**TARS2, threonine--tRNA ligase in Equus caballus**

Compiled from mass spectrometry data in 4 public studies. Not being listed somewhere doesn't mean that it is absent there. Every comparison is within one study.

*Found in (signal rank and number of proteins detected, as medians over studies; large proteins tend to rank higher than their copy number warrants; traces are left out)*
- common digital extensor tendon — rank 170 of 3800 (1 study)
- deep digital flexor tendon — rank 270 of 3900 (1 study)
- superficial digital flexor tendon — rank 490 of 4600 (1 study)
- left atrium — rank 530 of 3100 (3 studies, 510 to 2500)
- right atrium — rank 1500 of 3900 (2 studies, 580 to 2500)
- left ventricle — rank 1500 of 3600 (2 studies, 850 to 2200)
- right ventricle — rank 2200 of 4600 (1 study)

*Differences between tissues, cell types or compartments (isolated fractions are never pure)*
- deep digital flexor tendon vs common digital extensor tendon [Equus caballus]: 1.6× lower (n=19)
- superficial digital flexor tendon vs common digital extensor tendon [Equus caballus]: 3.2× lower (n=19)